TG 19:1_18:2_22:6

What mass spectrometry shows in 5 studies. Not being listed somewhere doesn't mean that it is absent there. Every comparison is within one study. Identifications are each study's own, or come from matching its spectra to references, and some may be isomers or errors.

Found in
liver (Mus musculus) — 2 studies
skeletal muscle (Danio rerio) — 1 study
MIA PaCa-2 cells (Homo sapiens) — 1 study
adrenal gland (Mus musculus) — 1 study
brown adipose tissue (Mus musculus) — 1 study
ear skin (Mus musculus) — 1 study
kidney (Mus musculus) — 1 study
small intestine (Mus musculus) — 1 study
adipose tissue (Mus musculus) — 1 study